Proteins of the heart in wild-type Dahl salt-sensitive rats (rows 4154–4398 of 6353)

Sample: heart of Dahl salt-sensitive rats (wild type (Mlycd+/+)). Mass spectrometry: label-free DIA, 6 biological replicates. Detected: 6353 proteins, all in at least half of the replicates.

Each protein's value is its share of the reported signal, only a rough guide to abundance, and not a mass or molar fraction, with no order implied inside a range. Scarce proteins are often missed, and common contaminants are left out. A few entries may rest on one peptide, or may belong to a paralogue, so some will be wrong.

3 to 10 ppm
SEC63 homolog, protein translocation regulator (A0A0G2JUJ9); Transcription factor BTF3 (A0A0G2K5C5); Transcription elongation factor SPT5 (A0A8I5ZQE4); Anthrax toxin receptor (A0A8I6A282); Proteasome activator PA28 N-terminal domain-containing protein (A0A8I6AA17); Connector enhancer of kinase suppressor of Ras 1 (A0A8I6AI85); Septin-type G domain-containing protein (A0A8I6AK28); A0A8I6AVR1; L-aminoadipate-semialdehyde dehydrogenase-phosphopantetheinyl transferase (Aasdhppt) [B2RYJ4]; ATP-dependent translocase ABCB1 (Abcb1/Abcb4) [P43245].
Abl-interactor 2 (Abi2) [A0A8I5ZLD3]; Acetyl-CoA acetyltransferase, cytosolic (Acat2) [Q5XI22]; Golgi resident protein GCP60 (Acbd3) [Q7TNY6]; Acyl-CoA-binding domain-containing protein 6 (Acbd6) [Q5RJK8]; N-acyl-aromatic-L-amino acid amidohydrolase (carboxylate-forming) (Acy3) [Q5M876]; N(4)-(Beta-N-acetylglucosaminyl)-L-asparaginase (Aga) [P30919]; A-kinase anchor protein 8 (Akap8) [Q63014]; Aldo-keto reductase family 1 member C18 (Akr1c18) [P51652]; Alpha-1,3/1,6-mannosyltransferase ALG2 (Alg2) [G3V6U3]; Protein amnionless (Amn) [D3ZFK9].
Anaphase promoting complex subunit 1 (Anapc1) [A0A8I6A4J8]; Amyloid beta precursor protein binding family B member 1 interacting protein (Apbb1ip) [D3ZDZ1]; Apolipoprotein B receptor (Apobr) [A0A0G2K7M4]; Apolipoprotein L 9a (Apol9a) [Q5XIB6]; ADP-ribosylation factor GTPase-activating protein 3 (Arfgap3) [Q4KLN7]; Ubiquitin-like modifier-activating enzyme ATG7 (Atg7) [Q641Y5]; Atlastin-3 (Atl3) [Q0ZHH6]; Similar to solute carrier family 25, member 35, isoform CRA_a (B0BNI6); PrdX deacylase domain-containing protein 1 (B2RZA5); BRISC and BRCA1-A complex member 2 (Babam2) [Q6P7Q1].
BAR/IMD domain-containing adapter protein 2 (Baiap2) [Q6GMN2]; BSD domain containing 1 (Bsdc1) [A0A8I6AS17]; Biotinidase (Btd) [Q5FVF9]; Similar to RIKEN cDNA 2410004B18 (C2h1orf52) [A0A8I6AL75]; CDK2-associated and cullin domain-containing protein 1 (Cacul1) [Q5XI53]; Calcium/calmodulin-dependent protein kinase type 1 (Camk1) [Q63450]; Coiled-coil domain containing 85C (Ccdc85c) [A0A8I5YBH3]; G1/S-specific cyclin-D2 (Ccnd2) [Q04827]; Cyclin Y (Ccny) [A0A8I5ZU57]; Antigen-presenting glycoprotein CD1d (Cd1d) [Q63493].
CDC42 small effector protein 1 (Cdc42se1) [Q5BJM7]; Cadherin 11 (Cdh11) [F1MAH6]; Cyclin-dependent kinase 6 (Cdk6) [F1MA87]; Cyclin-dependent kinase 9 (Cdk9) [Q641Z4]; Rab proteins geranylgeranyltransferase component A 1 (Chm) [P37727]; Charged multivesicular body protein 5 (Chmp5) [Q4QQV8]; CHMP family, member 7 (Predicted), isoform CRA_a (Chmp7) [D4A7H9]; C-type lectin domain family 10 member A (Clec10a) [P49301]; Chymase (Cma1) [P50339]; Cornichon family AMPA receptor auxiliary protein 4 (Cnih4) [D3ZTY0].
Consortin, connexin sorting protein (Cnst) [A0A8I5ZKG8]; Catechol-O-methyltransferase domain containing 1 (Comtd1) [D3ZM21]; Cytochrome c oxidase copper chaperone COX11 (Cox11) [D3ZNJ0]; Cyclic AMP-responsive element-binding protein 1 (Creb1) [P15337]; Cartilage associated protein-like 1 (Crtap) [A0A096MK61]; Cleavage stimulation factor subunit 2, tau variant (Cstf2t) [A0A8I5ZW25]; Pro-cathepsin H (Ctsh) [P00786]; CWF19 like cell cycle control factor 1 (Cwf19l1) [D3Z863]; Protein MON2 homolog (D3ZKH2); ATP-dependent RNA helicase DDX39A (Ddx39a) [Q5U216].
DENN domain containing 4B (Dennd4b) [F1LTT7]; DENN domain-containing protein 5A (Dennd5a) [G3V7Q0]; Decreased expression in renal and prostate cancer protein (Derpc) [B2RYL1]; Deoxyhypusine synthase (Dhps) [Q6AY53]; Disco-interacting protein 2 homolog B (Dip2b) [A0A0G2JY22]; DnaJ homolog subfamily C member 10 (Dnajc10) [Q498R3]; DnaJ (Hsp40) homolog, subfamily C, member 15 (Predicted), isoform CRA_a (Dnajc15) [D3ZCM4]; DnaJ homolog subfamily C member 5 (Dnajc5) [P60905]; Dynamin-3 (Dnm3) [Q08877]; Dedicator of cytokinesis 5 (Dock5) [A0A8I5ZK89].
Dolichol-phosphate mannosyltransferase subunit 3 (Dpm3) [D3ZIJ5]; Protein C-mannosyl-transferase DPY19L1 (Dpy19l1) [D4AD75]; E3 ubiquitin-protein ligase (Dtx3l) [D3Z8X6]; Receptor protein-tyrosine kinase (Egfr) [G3V6K6]; Egl nine homolog 1 (Egln1) [P59722]; Eukaryotic translation initiation factor 2D (Eif2d) [Q5PPG7]; Engulfment and cell motility 2 (Elmo2) [G3V982]; mannosyl-glycoprotein endo-beta-N-acetylglucosaminidase (Engase) [D4AE03]; Gamma-enolase (Eno2) [P07323]; Enolase-phosphatase E1 (Enoph1) [Q5PPH0].
Ig-like domain-containing protein (ENSRNOG00000064886) [A0A8I6A2J1]; GTPase Era, mitochondrial (Eral1) [Q5EBA0]; Proteasome activator subunit 3 interacting protein 1 (F7EUG6); Fumarylacetoacetase (Fah) [P25093]; Fas apoptotic inhibitory molecule 1 (Faim) [Q8R5H8]; Family with sequence similarity 171, member A2 (Fam171a2) [D3ZT47]; FAM20B, glycosaminoglycan xylosylkinase (Fam20b) [D3ZUZ4]; Protein fem-1 homolog A (Fem1a) [Q4V890]; Filamin A interacting protein 1-like (Filip1l) [D4A900]; Fli-1 proto-oncogene, ETS transcription factor (Fli1) [Q4Z8P1].
N-acetylgalactosamine-6-sulfatase (Galns) [Q32KJ6]; Glucosylceramidase (Gba1) [M0R3L8]; Golgi brefeldin A resistant guanine nucleotide exchange factor 1 (Gbf1) [F1M8X9]; Golgi associated, gamma adaptin ear containing, ARF binding protein 2 (Gga2) [A0A8I6AE91]; Glycerate kinase (Glyctk) [Q0VGK3]; Mannose-1-phosphate guanylyltransferase regulatory subunit alpha (Gmppa) [Q5XIC1]; Glypican 6 (Gpc6) [A0A096MJY1]; Glycerophosphocholine phosphodiesterase GPCPD1 (Gpcpd1) [Q80VJ4]; GPN-loop GTPase (Gpn1) [A0A8I6ATM7]; Glutathione peroxidase (Gpx8) [D3ZPW7].
Beta-glucuronidase (Gusb) [P06760]; 2-Hydroxyacid oxidase 2 (Hao2) [Q07523]; HEAT repeat containing 5B (Heatr5b) [A0A8I6GJQ5]; Hebp1 protein (Hebp1) [B4F7C7]; Protein Hikeshi (Hikeshi) [Q5M808]; Heme oxygenase 1 (Hmox1) [P06762]; Heat shock-related 70 kDa protein 2 (Hspa2) [P14659]; Inducible T-cell co-stimulator ligand (Icoslg) [F1LVL2]; Interleukin-12 subunit beta (Il12b) [E9PU71]; Pro-interleukin-16 (Il16) [D4A4I9].
Interleukin-1 receptor-associated kinase 1 (Irak1) [A0A0G2JYX9]; Integral membrane protein 2B (Itm2b) [Q5XIE8]; KH domain-containing, RNA-binding, signal transduction-associated protein 3 (Khdrbs3) [Q9JLP1]; Lipid droplet-associated hydrolase (Ldah) [Q5HZX7]; Leiomodin 3 (Lmod3) [D4A871]; Lemur tyrosine kinase 2 (Lmtk2) [D3ZBH5]; 60S ribosomal protein L31 (LOC120096991) [D3ZVY6]; Leucine rich repeat containing 1 (Lrrc1) [G3V6R4]; Leucine-rich repeat-containing 10 (Lrrc10) [D4AAU8]; Latexin (Lxn) [Q64361].
Leucine zipper transcription factor-like protein 1 (Lztfl1) [Q562C6]; MAGE family member D2 (Maged2) [Q3B7U1]; Mitogen-activated protein kinase kinase kinase kinase 3 (Map4k3) [Q924I2]; MCC regulator of WNT signaling pathway (Mcc) [A0A0G2K098]; Molybdopterin synthase catalytic subunit (Mocs2) [Q6AY59]; ATP synthase F(0) complex subunit a (Mt-atp6) [P05504]; formate--tetrahydrofolate ligase (Mthfd1l) [B2GUZ3]; Methionine synthase (Mtr) [Q9Z2Q4]; Unconventional myosin-Id (Myo1d) [Q63357]; N-acylethanolamine-hydrolyzing acid amidase (Naaa) [Q5KTC7].
SOSS complex subunit B1 (Nabp2) [Q3SWT1]; Protein NDRG1 (Ndrg1) [Q6JE36]; Nuclear transcription factor, X-box binding-like 1 (Nfxl1) [A0A0G2KAF4]; Nuclear transcription factor Y subunit alpha (Nfya) [P18576]; Homeobox protein Nkx-2.5 (Nkx2-5) [O35767]; tRNA (cytosine(34)-C(5))-methyltransferase (Nsun2) [D4A3S8]; 5',3'-nucleotidase, mitochondrial (Nt5m) [D4A5J2]; Nudix hydrolase 16 like 1 (Nudt16l1) [A0A8I6A320]; Nucleoporin 133 (Nup133) [D3Z8B2]; Poly [ADP-ribose] polymerase (Parp14) [F1LZ05].
Programmed cell death 2-like (Pdcd2l) [D3ZSC2]; 2',5'-phosphodiesterase 12 (Pde12) [Q6AXQ5]; 3',5'-cyclic-AMP phosphodiesterase 4A (Pde4a) [P54748]; Phosphatidylinositol 5-phosphate 4-kinase type-2 gamma (Pip4k2c) [O88370]; Membrane-associated phosphatidylinositol transfer protein 1 (Pitpnm1) [Q5U2N3]; Phospholipase A2 (Pla2g4b) [D4A1I6]; Putative phospholipase B-like 2 (Plbd2) [Q4QQW8]; Phosphoinositide phospholipase C (Plcd3) [D4A978]; Peptidase M20 domain containing 1 (Pm20d1) [F1M0Q9]; Polynucleotide kinase 3'-phosphatase (Pnkp) [A0A0G2JUH4].
Protein O-glucosyltransferase 1 (Poglut1) [G3V9D0]; DNA polymerase epsilon subunit 3 (Pole3) [Q642A5]; DNA-directed RNA polymerases I, II, and III subunit RPABC1 (Polr2e) [B0BNE2]; DNA-directed RNA polymerase (Polrmt) [D3ZYB6]; 5'-AMP-activated protein kinase subunit beta-2 (Prkab2) [Q9QZH4]; Major prion protein (Prnp) [P13852]; Presenilin-1 (Psen1) [P97887]; Proteasome subunit beta type-9 (Psmb9) [P28077]; Phosphoserine phosphatase (Psph) [Q5M819]; Tyrosine-protein phosphatase non-receptor type (Ptpn3) [F1LQQ5].
Pseudouridine synthase 7 (Pus7) [D4ADZ9]; RAB2B, member RAS oncogene family (Q3B7V5); GTP-binding protein (Q4KLY1); Interferon-induced protein 35 (Q5M849); Derlin (Q5RKH9); Protocadherin 7 (Q68HB8); RCG53912, isoform CRA_a (Q6AYB2); Npap60 protein (Q6AYL1); Rap guanine nucleotide exchange factor 1 (Rapgef1) [F1M8L9]; RNA binding motif protein 26 (Rbm26) [D3ZRC3].
RAB11 binding and LisH domain, coiled-coil and HEAT repeat containing (Relch) [A0A8I5ZRA1]; Arginine-glutamic acid dipeptide repeats protein (Rere) [Q62901]; Regulator of G-protein signaling 10 (Rgs10) [P49806]; Protein XRP2 (Rp2) [D3ZTJ0]; Ribosomal protein S6 kinase (Rps6kb2) [D4AE24]; Regulatory associated protein of MTOR, complex 1 (Rptor) [D3ZDU2]; Radical S-adenosyl methionine domain-containing protein (Rsad1) [A0A8I6AFK0]; Remodeling and spacing factor 1 (Rsf1) [D3ZGQ8]; MHC class Ib antigen (RT1-M2) [Q6W9J5]; Serine/threonine-protein kinase SBK2 (Sbk2) [B1WBU5].
Sodium channel regulatory subunit beta-4 (Scn4b) [Q7M730]; Semaphorin-3C (Sema3c) [F7FHT4]; Leukocyte elastase inhibitor A (Serpinb1a) [Q4G075]; Swi5-dependent recombination DNA repair protein 1 homolog (Sfr1) [Q6TXG9]; Epsilon-sarcoglycan (Sgce) [Q6YAT4]; Sharpin (Sharpin) [Q9EQL9]; Solute carrier family 25 member 26 (Slc25a26) [A0A8I6AAR8]; Solute carrier family 35 member B2 (Slc35b2) [F7FLA1]; Sodium-coupled neutral amino acid transporter 3 (Slc38a3) [Q9JHZ9]; Sodium bicarbonate cotransporter 3 (Slc4a7) [Q9R1N3].
Solute carrier organic anion transporter family member 2B1 (Slco2b1) [Q9JHI3]; Mothers against decapentaplegic homolog 2 (Smad2) [O70436]; SWI/SNF-related matrix-associated actin-dependent regulator of chromatin subfamily A member 4 (Smarca4) [Q8K1P7]; SWI/SNF-related matrix-associated actin-dependent regulator of chromatin subfamily D member 2 (Smarcd2) [O54772]; Snurportin-1 (Snupn) [Q68FP5]; Sorting nexin 4 (Snx4) [A0A8I6AAD8]; SPARC-like protein 1 (Sparcl1) [P24054]; Spindlin-1 (Spin1) [Q4V8J7]; Sequestosome-1 (Sqstm1) [O08623]; SFRS protein kinase 1 (Srpk1) [Q4KLN3].
SFRS protein kinase 2 (Srpk2) [B1WBT4]; Serine and arginine rich splicing factor 11 (Srsf11) [A0A0G2QC38]; Serine and arginine rich splicing factor 4 (Srsf4) [G3V798]; Translocon-associated protein subunit gamma (Ssr3) [Q08013]; Serine/threonine-protein kinase 3 (Stk3) [O54748]; Serine/threonine kinase 38 (Stk38) [A0A8I5ZLY4]; SDS3 homolog, SIN3A corepressor complex component (Suds3) [M0RBT5]; Spectrin repeat containing nuclear envelope protein 2 (Syne2) [A0A8I5ZNW6]; Antigen peptide transporter 1 (Tap1) [P36370]; Tyrosyl-DNA phosphodiesterase 2 (Tdp2) [Q3T1H5].
Tudor domain-containing protein 3 (Tdrd3) [Q66HC1]; Tectonin beta-propeller repeat-containing protein 1 (Tecpr1) [Q3ZBA0]; Telomerase protein component 1 (Tep1) [O08653]; Dimethyladenosine transferase 2, mitochondrial (Tfb2m) [Q5U2T7]; Protein THEM6 (Them6) [Q5XIE1]; Probable tRNA(His) guanylyltransferase (Thg1l) [Q5M965]; Transmembrane and coiled-coil domain family 1 (Tmcc1) [D3ZH14]; Transmembrane emp24 domain-containing protein 1 (Tmed1) [Q5BK85]; TMEM9 domain family, member B (Tmem9b) [D3ZW49]; TOM1-like protein 1 (Tom1l1) [F1LM81].
DNA topoisomerase (Top3b) [D4A9Z2]; Trafficking protein particle complex subunit 11 (Trappc11) [D3ZHI8]; Transformation/transcription domain-associated protein (Trrap) [A0A8I6GLC1]; Similar to CG12279-PA (Tstd3) [G3V8W9]; Tetratricopeptide repeat protein 9C (Ttc9c) [Q6P5P3]; Gamma-tubulin complex component (Tubgcp3) [A0A0G2JUU7]; Twinkle mtDNA helicase (Twnk) [D3ZA68]; Ubiquitin-conjugating enzyme E2 D2 (Ube2d2) [P62839]; Ubiquitin carboxyl-terminal hydrolase isozyme L3 (Uchl3) [Q91Y78]; Uridine phosphorylase (Upp1) [F7F0D5].
Ubiquitin specific peptidase 25 (Usp25) [A0A8I5ZPF8]; Vir like m6A methyltransferase associated (Virma) [D3ZKC9]; Vacuolar protein sorting-associated protein 28 homolog (Vps28) [B5DEN9]; WASH complex subunit 4 (Washc4) [D4A7I6]; WASH complex subunit 5 (Washc5) [A0A8I6AFP0]; WD repeat-containing protein 26 (Wdr26) [F1LTR1]; WD repeat-containing protein 48 (Wdr48) [A0A8I6AA52]; Synaptobrevin homolog YKT6 (Ykt6) [Q5EGY4]; Threonylcarbamoyl-AMP synthase (Yrdc) [Q499R4]; YTH domain-containing protein 1 (Ythdc1) [Q9QY02].
Zinc finger and BTB domain containing 20 (Zbtb20) [D4A1U1]; Zinc finger CCCH type containing 13 (Zc3h13) [E9PSN4]; Zinc finger CCCH-type antiviral protein 1 (Zc3hav1) [Q8K3Y6]; Zinc finger protein 148 (Znf148) [Q62806]; ZPR1 zinc finger (Zpr1) [A0A8I6AUQ7].